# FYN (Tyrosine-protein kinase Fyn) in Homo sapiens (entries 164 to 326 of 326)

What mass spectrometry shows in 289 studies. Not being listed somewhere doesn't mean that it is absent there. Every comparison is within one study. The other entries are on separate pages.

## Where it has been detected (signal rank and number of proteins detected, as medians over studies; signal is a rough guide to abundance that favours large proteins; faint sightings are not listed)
- LM2 cells | #4900 of 7100 (1 study)
- T-ALL cells | #5100 of 7500 (1 study)
- SW480 cells | #5500 of 8500 (3 studies, 2400 to 6300)
- 1321N1 cells | #6300 of 11000 (1 study)
- SU.86.86 cells | #5500 of 7900 (1 study)
- ARPE-19 cells | #5600 of 8300 (1 study)
- lentoid bodies | #5800 of 8700 (1 study)
- SK-MEL-2 cells | #5600 of 8000 (1 study)
- HCT116 cells | #7100 of 11000 (1 study)
- Huh7 cells | #7500 of 11000 (1 study)

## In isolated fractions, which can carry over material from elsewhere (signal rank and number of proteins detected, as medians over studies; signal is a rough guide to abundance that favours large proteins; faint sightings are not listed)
- Jurkat cells, SMA-resistant membranes | #58 of 1500 (1 study)
- amniotic fluid, extracellular vesicles | #170 of 3400 (1 study)
- HEK293T cells, lysosomes | #230 of 2700 (1 study)
- brain white matter, myelin | #310 of 4600 (1 study)
- regulatory T cells, extracellular vesicles | #210 of 840 (1 study)
- natural killer cells, extracellular vesicles | #200 of 700 (1 study)
- Jurkat cells, extracellular vesicles | #540 of 4600 (1 study)
- HEK293T cells, extracellular vesicles | #480 of 2500 (3 studies, 320 to 540)
- cerebral cortex, synaptoneurosomes | #750 of 5400 (1 study)
- IMR-5 cells, plasma membrane | #840 of 4500 (1 study)
- angular gyrus, sarkosyl-insoluble fraction | #1100 of 7500 (1 study)
- SK-N-BE(2)-C cells, plasma membrane | #920 of 4900 (1 study)
- iPSC-derived cortical neurons, insoluble fraction | #770 of 3200 (1 study)
- cerebral cortex, microvessels | #1100 of 6100 (1 study)
- NGP cells, plasma membrane | #1000 of 5500 (1 study)
- fetal cortex cerebroids, insoluble extracellular matrix fraction | #690 of 2500 (1 study)
- NCCIT cells, membranes | #850 of 3400 (1 study)
- NLF cells, plasma membrane | #1100 of 4300 (1 study)
- NBL-S cells, plasma membrane | #1100 of 4800 (1 study)
- HEK293T cells, microsomes | #1400 of 6400 (1 study)
- white matter, extracellular vesicles | #1000 of 3500 (1 study)
- iPSC-derived astrocytes, extracellular vesicles | #1100 of 3600 (1 study)
- LAPC-4 cells, extracellular vesicles | #1300 of 5600 (1 study)
- SH-SY5Y cells, plasma membrane | #1200 of 4600 (1 study)
- HEK293F cells, nucleus | #1300 of 5100 (1 study)
- neuroblastoma xenograft, plasma membrane | #1300 of 4200 (1 study)
- NB-EBC1 cells, plasma membrane | #1400 of 5000 (1 study)

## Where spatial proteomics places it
- plasma membrane | U251 cells, HEK293 cells, SGBS adipocytes, SGBS preadipocytes, iNeurons

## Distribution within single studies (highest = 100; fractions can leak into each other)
- bone cancer cell lines 100, soft tissue cancer cell lines 57, central nervous system cancer cell lines 57, stomach cancer cell lines 52, down to kidney cancer cell lines 28
- MDA-MB-157 cells 100, BT-20 cells 80, HCC1143 cells 78, SUM149PT cells 47, down to T47D cells 34
- SUP-B15 cells cell surface 100, KOPN-8 cells cell surface 57, REH cells cell surface 43, SEM cells cell surface 42, down to RS4;11 cells cell surface 19
- TALL-104 cells 100, COG-LL-317 cells 88, DND-41 cells 84, MOLT-13 cells 75, down to 697 cells 13
- COR-L24 cells 100, TT cells 38, SU.86.86 cells 11, KYSE-270 cells 4
- HUVEC 100, iPSC-derived endothelial cells 63, induced pluripotent stem cells 8
- CAL-33 cells 100, SK-N-AS cells 51, HEK293T cells 39, Jurkat cells 32
- GIN28 cells membranes 100, astrocytes membranes 71, GIN8 cells membranes 55, GIN31 cells membranes 48
- fractions of DiFi cells: extracellular vesicles 100, heavy extracellular vesicles 23
- fractions of HEK293T cells: microsomes 100, whole 98, REEP5-positive ER membrane vesicles 41
- fractions of HEK293T cells: whole 100, microsomes 86, SEC61b-positive ER membrane vesicles 54

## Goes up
- adipogenic differentiation (14 days) vs undifferentiated — human bone marrow-derived mesenchymal stromal cells expanded in culture — 3.5x (n=5)
- day 70 vs day 0 of differentiation — human cerebral organoids derived from stem cells — 1.6x (n=4)
- day 120 vs day 0 of differentiation — human cerebral organoids derived from stem cells — 1.5x (n=4)
- cortical organoids (IDMA medium) vs undifferentiated iPSCs — 10-week cortical organoids differentiated from human induced pluripotent stem cells vs human induced pluripotent stem cells (UCLiOO017-A-1 line) — quantified only in IDMA organoid (n=3)
- cortical organoids (BrainPhys medium) vs undifferentiated iPSCs — 10-week cortical organoids differentiated from human induced pluripotent stem cells vs human induced pluripotent stem cells (UCLiOO017-A-1 line) — quantified only in BrainPhys organoid (n=3)
- 14 days of differentiation (PBS) vs undifferentiated — human neural stem cells differentiated in culture for 14 days vs human neural stem cells in culture — 2.5x (n=3)
- 120 days of differentiation vs undifferentiated stem cells — human neocortex-derived neuroepithelial stem cell cultures — 2.8x (n=2)
- WEHI-092 (10 µM, 6 h) vs DMSO — human DLD-1 colorectal cancer cells — 2.2x (n=5)
- WEHI-092 (6 h) vs DMSO — human DLD-1 colorectal adenocarcinoma cells — 2.2x (n=5)
- chloroquine vs untreated, both DDI2 knockout — human Hap1 cells — 1.8x (n=2)
- day 1 vs day 0 of neuronal differentiation — H9 human embryonic stem cells differentiating into induced neurons by NGN2 induction — 1.8x (n=2)
- day 2 vs day 0 of neuronal differentiation — H9 human embryonic stem cells differentiating into induced neurons by NGN2 induction — 1.9x (n=2)
- day 4 vs day 0 of neuronal differentiation — H9 human embryonic stem cells differentiating into induced neurons by NGN2 induction — 2.9x (n=2)
- day 6 vs day 0 of neuronal differentiation — H9 human embryonic stem cells differentiating into induced neurons by NGN2 induction — 3.2x (n=2); this study has 3 more such comparisons
- day 7 of neuronal induction vs undifferentiated iPSCs — human iPSC-derived cells carrying doxycycline-inducible NGN2, cultured feeder-free — 20x (n=3)
- day 14 of neuronal induction vs undifferentiated iPSCs — human iPSC-derived cells carrying doxycycline-inducible NGN2, cultured feeder-free — 20x (n=3)
- iPSC-derived endothelial cells (day 21) vs undifferentiated iPSCs — human iPSC-derived endothelial cells vs human induced pluripotent stem cells — 8.2x (n=3)
- LPS (24 h) vs unstimulated — human iPSC-derived macrophages (KOLF2 line) differentiated in culture — 2.5x (n=3)
- day 3 of neuronal differentiation vs undifferentiated iPSCs — human KOLF2.1J iPSCs differentiated into neurons in culture — 1.8x (n=5)
- day 7 of neuronal differentiation vs undifferentiated iPSCs — human KOLF2.1J iPSCs differentiated into neurons in culture — 4.7x (n=5)
- day 10 of neuronal differentiation vs undifferentiated iPSCs — human KOLF2.1J iPSCs differentiated into neurons in culture — 4.8x (n=5)
- day 14 of neuronal differentiation vs undifferentiated iPSCs — human KOLF2.1J iPSCs differentiated into neurons in culture — 4.7x (n=5); this study has 2 more such comparisons
- day 5 vs day 0 of doxycycline-induced NGN3 differentiation — human NGN3-inducible iPSC-derived neurons (NGN3m line) differentiated in culture — quantified only in Day 5 (n=3)
- day 5 vs day 3 of doxycycline-induced NGN3 differentiation — human NGN3-inducible iPSC-derived neurons (NGN3m line) differentiated in culture — quantified only in Day 5 (n=3)
- day 7 of differentiation vs day 0 iPSCs — human Ff-I01 iPSCs differentiated into hepatocyte-like cells in 2D culture — 3.3x (n=3)
- day 9 of differentiation vs day 0 iPSCs — human Ff-I01 iPSCs differentiated into hepatocyte-like cells in 2D culture — 2.4x (n=3)
- day 11 of differentiation vs day 0 iPSCs — human Ff-I01 iPSCs differentiated into hepatocyte-like cells in 2D culture — 3x (n=3)
- day 13 of differentiation vs day 0 iPSCs — human Ff-I01 iPSCs differentiated into hepatocyte-like cells in 2D culture — 3.2x (n=3)
- activation for 18 h vs unstimulated — human Jurkat T cells — 2.4x (n=3)
- MYLIP knockdown vs non-targeting control — lysosomes isolated by Lyso-IP from human K562 CRISPRi cells (total lysosomal extract) — 1.5x (n=3)
- imatinib-resistant ImR vs parental K562, both drug-free — human K562 chronic myeloid leukemia cells and their imatinib-resistant derivative ImR — 2.1x (n=4)
- differentiation day 3 (72 h) vs proliferating myoblasts (day -1) — immortalized human KM155C25 skeletal muscle satellite cells — 1.4x (n=3)
- differentiation day 4 (96 h) vs proliferating myoblasts (day -1) — immortalized human KM155C25 skeletal muscle satellite cells — 1.4x (n=3)
- MALAT1 knockdown vs negative control — human LM3 hepatocellular carcinoma cells — quantified only in MALAT1 knockdown (n=3)
- day 15 of differentiation vs day 0, wild type — human LUHMES cells differentiated towards neurons in culture — 4.8x (n=3)
- A-83-01 vs no inhibitor, both with TGFb — human LX2 hepatic stellate cells — 1.7x (n=3)
- palbociclib (7 days) vs DMSO, in serum-containing medium — human MDA-MB-231 breast cancer cells — 1.8x (n=2)
- palbociclib (7 days) vs DMSO, serum-free medium for the last 24 h — human MDA-MB-231 breast cancer cells — 1.3x (n=3)
- WEHI-092 (10 µM, 24 h) vs DMSO — human MDA-MB-231 breast cancer cells — 2.1x (n=5)
- WEHI-092 (24 h) vs DMSO — human MDA-MB-231 breast cancer cells — 2.1x (n=5)
- day 120 vs day 40 in hSYN1::dTomato+ neurons — hSYN1::dTomato-positive cells FACS-sorted from telencephalic organoids grown from human H9 dual reporter stem cells — 1.5x (n=3)
- compound T (48 h) vs DMSO — human PC3 cells — 2.3x (n=3)
- day 3 vs day 0 of neuronal induction, 2D culture — human ReNcell neural stem cells differentiated into neurons — 2x (n=2)
- day 8 vs day 0 of neuronal induction, 2D culture — human ReNcell neural stem cells differentiated into neurons — 2.2x (n=2)
- day 18 vs day 0 of neuronal induction, 2D culture — human ReNcell neural stem cells differentiated into neurons — 1.9x (n=2)
- day 18 vs day 0 of neuronal induction, 3D culture — human ReNcell neural stem cells differentiated into neurons — 1.6x (n=2)
- differentiated vs undifferentiated, wild type — human SH-SY5Y neuroblastoma cells — 1.7x (n=3)
- SW620 vs SW480 cells — human SW620 colorectal adenocarcinoma cells vs human SW480 colorectal adenocarcinoma cells — 1.5x (n=3)
- reconditioning with whole blood vs decellularized — tissue-engineered human veins — 1.5x (n=15)
- aging vs control — human WI-38 fibroblast cells — 1.7x

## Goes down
- interferon gamma vs untreated — cultured human brain endothelial cells — 1.6x (n=3)
- schizophrenia patient-derived vs healthy control-derived — cerebral organoids (35-40 days in vitro) differentiated from human induced pluripotent stem cells — 1.4x (n=8)
- invasive carcinoma vs FOXJ1-negative epithelium — laser-microdissected epithelial cells from human fallopian tube lesions and high-grade serous carcinoma — 1.9x (n=6)
- MARCHF6 knockout vs non-targeting control — human HEK293T cells — 1.5x (n=3)
- vaccinia virus 18 h vs 18 h mock — human HFFF-TERT fibroblasts — 1.8x (n=3)
- hydrogen peroxide (2 h, lysed 24 h later) vs untreated — proliferative early-passage human IMR90 lung fibroblasts — quantified only in untreated (n=3)
- iPSC 201B7 vs parental dermal fibroblasts — human induced pluripotent stem cells 201B7 vs human dermal fibroblasts HDF1388 in culture — 21x (n=3)
- JC polyomavirus infection (day 14) vs mock infection — small extracellular vesicles from the supernatant of human iPSC-derived astrocytes — 2.1x (n=4)
- JC polyomavirus infection (day 21) vs mock infection — small extracellular vesicles from the supernatant of human iPSC-derived astrocytes — 2.1x (n=4)
- JC polyomavirus infection (day 28) vs mock infection — small extracellular vesicles from the supernatant of human iPSC-derived astrocytes — 2.8x (n=4)
- TNFα and IL-1β stimulation (14 days) vs unstimulated — small extracellular vesicles from the supernatant of human iPSC-derived astrocytes — 1.6x (n=5)
- day 21 of differentiation vs day 0 iPSCs — human Ff-I01 iPSCs differentiated into hepatocyte-like cells in 2D culture — 2.2x (n=3)
- basal-out suspension culture vs Matrigel culture, both in differentiation medium for 6 days — human jejunal enteroids derived from adult stem cells — 12x (n=4)
- apical-out suspension culture vs Matrigel culture, both in differentiation medium for 6 days — human jejunal enteroids derived from adult stem cells — quantified only in Matrigel enteroids (n=4)
- day 34 vs day 22 of differentiation — kidney organoids differentiated from human induced pluripotent stem cells — 8.6x (n=3)
- 100 nM crenolanib vs DMSO control — extracellular vesicles secreted by human MOLM-14 acute myeloid leukemia cells — 1.8x (n=3)
- 10 nM crenolanib plus 50 nM HPI-1 vs DMSO control — extracellular vesicles secreted by human MOLM-14 acute myeloid leukemia cells — 1.5x (n=3)
- ALKAL2 with lorlatinib vs ALKAL2 alone, 24 h — human NB1 neuroblastoma cells — 1.6x (n=2)
- fragile X syndrome vs control — neurons differentiated from human pluripotent stem cells — 1.6x (n=4)

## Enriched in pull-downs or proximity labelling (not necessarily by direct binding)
- nanoparticle set A enrichment vs no nanoparticles — human cerebrospinal fluid peptides in the flow-through of mixed-mode anion exchange glycopeptide enrichment — quantified only in Nanoparticle A (n=2)
- nanoparticle set B enrichment vs no nanoparticles — human cerebrospinal fluid peptides in the flow-through of mixed-mode anion exchange glycopeptide enrichment — quantified only in Nanoparticle B (n=2)
- wild-type HA-N-MYC pull-down vs control pull-down — anti-HA pull-downs from human HEK293 cells — 2.3x (n=2)
- APEX2-CFTR WT pull-down vs non-transfected cells — streptavidin pull-downs of biotinylated proteins from human HEK293 cells — quantified only in APEX2-CFTR WT (n=3)
- APEX-ABCC4 vs knockout cells without APEX construct, DMSO-treated — streptavidin pull-downs of APEX-ABCC4 proximity labeling in ABCC4-knockout HEK293 cells — quantified only in ABCC4 DMSO (n=2)
- LYN-miniTurbo pull-down vs GFP-miniTurbo, both DMSO — streptavidin pull-downs of miniTurbo proximity labelling in human Flp-In T-REx 293 cells — 11x (n=3)
- lysosomal APEX2 (LAMP1) vs cytosolic APEX2 (NES) — streptavidin pull-downs of APEX2-biotinylated proteins from human HEK293T cells — 2.5x (n=3)
- late endosome/lysosome APEX2 (LAMTOR1) vs cytosolic APEX2 (NES) — streptavidin pull-downs of APEX2-biotinylated proteins from human HEK293T cells — 2.2x (n=3)
- probe PP-2 vs parent compound without probe — biotin-neutravidin enrichments of photo-crosslinked, clicked proteins from human SJSA-1 osteosarcoma cells — 2.5x (n=4)

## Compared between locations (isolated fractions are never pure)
- blood outgrowth endothelial cells vs umbilical vein endothelial cells, both untreated — Homo sapiens — 1.5x higher (n=3)
- density fraction 4 (endo-lysosomal-enriched EVs) vs fraction 1 (plasma membrane-enriched EVs) — extracellular vesicles isolated by density gradient from postmortem brain tissue of individuals with Alzheimer's disease — 2.8x higher (n=8)
- membrane/organelle fraction vs cytosol, resting cells — Homo sapiens CD4+ T cells — 3.7x higher (n=3)
- isolated cerebral vessels vs bulk cortical tissue — cortical brain tissue of healthy adult humans — 2.3x lower (n=4)
- exomeres vs extracellular vesicle pellet, 2D culture — conditioned medium of human DiFi colorectal cancer cells — quantified only in EV pellet 2D (n=3)
- supermeres vs extracellular vesicle pellet, 2D culture — conditioned medium of human DiFi colorectal cancer cells — quantified only in EV pellet 2D (n=3)
- non-vesicular fraction vs small EVs — conditioned medium of human DiFi colorectal cancer cells grown in a 3D hollow-fiber bioreactor — quantified only in Small EVs (n=4)
- nuclear vs cytoplasmic fraction, mock-infected — Homo sapiens foreskin fibroblasts — 5.6x higher (n=3)
- immortalized HCMEC/D3 cells vs primary HBMVEC — Homo sapiens — 1.6x lower (n=3)
- nuclear fraction vs cytoplasmic fraction — Homo sapiens HEK293F cells — 3.7x higher (n=4)
- HUVECs vs iPSCs — Homo sapiens — 11x higher (n=3)
- 100,000 g pellet vs 10,000 g pellet — extracellular vesicles from conditioned medium of human Jurkat cells — 2.1x higher (n=3)
- nucleus vs whole cell input — human neural stem cells — 1.6x higher (n=4)
- nucleus vs cytosol — human neural stem cells — 1.6x higher (n=4)
- small extracellular vesicles vs cell lysate — human SW480 colorectal cancer cells — quantified only in SW480 sEV (n=3)
- large extracellular vesicles vs cell lysate — human SW480 colorectal cancer cells — quantified only in SW480 lEV (n=3)
- small extracellular vesicles vs cell lysate — human SW620 colorectal cancer cells — 38x higher (n=3)
- large extracellular vesicles vs cell lysate — human SW620 colorectal cancer cells — 40x higher (n=3)
- small membrane-bound remnants vs cell lysate — human SW620 colorectal cancer cells — 8.4x higher (n=3)
- extracellular vesicles vs whole cell lysate — Homo sapiens trophectoderm stem cells — quantified only in EVs (n=6)

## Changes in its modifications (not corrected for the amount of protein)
- S21 phosphorylation (P06241): VEGFA (5 min) vs untreated — human coronary artery endothelial cells in culture — quantified only in VEGFA 5 min (n=4)
- S21 phosphorylation (P06241): activation for 15 min vs unstimulated — human Jurkat T cells — 1.7x higher (n=3)
- S21 phosphorylation (P06241): activation for 6 h vs unstimulated — human Jurkat T cells — 3.4x higher (n=3)
- S21 phosphorylation (P06241): activation for 18 h vs unstimulated — human Jurkat T cells — 2.6x higher (n=3)
- S21 phosphorylation (P06241): DYRK1A(WT)-SFB overexpression vs parental — human RPE-1 retinal pigment epithelial cells — 1.6x higher (n=4)
- S21 phosphorylation (P06241): kinase-dead DYRK1A(K188R)-SFB vs wild-type DYRK1A-SFB overexpression — human RPE-1 retinal pigment epithelial cells — 1.7x lower (n=4)
- S21 phosphorylation (P06241): 2 µM rosiglitazone vs solvent control — differentiated human SGBS adipocytes at day 12 — 3.7x lower (n=4)
- S25 phosphorylation (P06241): DYRK1B-SFB overexpression (doxycycline, 36 h) vs DYRK1B control line — human RPE1 epithelial cells — 1.3x lower (n=2)
- Y185 phosphotyrosine (P06241): CRP-XL (10 µg/ml, 5 min) vs resting — washed blood platelets from healthy adult volunteers — 1.6x lower (n=5)
- Y185 phosphorylation (P06241): pancreatic tumor vs non-tumor tissue — human pancreatic tissue — 2.2x lower (n=15)
- Y213 phosphorylation (P06241): pancreatic tumor vs non-tumor tissue — human pancreatic tissue — 1.9x lower (n=15)
- Y420 phosphotyrosine (P06241): CRP-XL (10 µg/ml, 5 min) vs resting — washed blood platelets from healthy adult volunteers — 1.5x lower (n=5)
- Y420 phosphorylation (P06241): imatinib-resistant ImR vs parental K562, both drug-free — human K562 chronic myeloid leukemia cells and their imatinib-resistant derivative ImR — 1.8x higher (n=4)
- Y440 phosphotyrosine (P06241): CRP-XL (10 µg/ml, 5 min) vs resting — washed blood platelets from healthy adult volunteers — 1.7x higher (n=5)
- Y531 phosphotyrosine (P06241): CRP-XL (10 µg/ml, 5 min) vs resting — washed blood platelets from healthy adult volunteers — 1.8x lower (n=5)
- Y531 tyrosine phosphorylation (P06241): CSK inhibitor (120 min) vs DMSO — human DOHH2 B-cell lymphoma cells — 1.8x lower (n=3)